## apaH (Bis(5'-nucleosyl)-tetraphosphatase, symmetrical) in Pseudomonas aeruginosa

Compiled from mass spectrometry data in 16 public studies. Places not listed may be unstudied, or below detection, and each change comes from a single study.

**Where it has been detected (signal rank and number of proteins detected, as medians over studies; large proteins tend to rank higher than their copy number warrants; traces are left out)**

  cultured cells (Pseudomonas aeruginosa with Pseudomonas phage WCHPA-P1): no. 1200 of 3400 (1 study)
  cultured cells (Pseudomonas aeruginosa with Pseudomonas phage phiKZ): no. 1200 of 3000 (2 studies, 870 to 1600)
  cultured cells: no. 1400 of 2800 (14 studies, middle half 1100 to 1500)

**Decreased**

  carbenicillin (4 h) vs untreated 4 h control, in Pseudomonas aeruginosa clinical isolate LESB58 grown in cation-adjusted Mueller-Hinton broth: 1.8× (n=4)